## APZ42_017599 (Dolichyl-diphosphooligosaccharide--protein glycosyltransferase subunit 1), Daphnia magna [A0A0P6C564]

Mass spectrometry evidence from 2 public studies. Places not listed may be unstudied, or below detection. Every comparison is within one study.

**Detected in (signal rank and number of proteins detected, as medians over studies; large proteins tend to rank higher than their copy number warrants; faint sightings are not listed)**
* gut — rank 310 of 5000 (1 study)
* whole organism — rank 230 of 2300 (1 study)
* whole body — rank 590 of 4400 (1 study)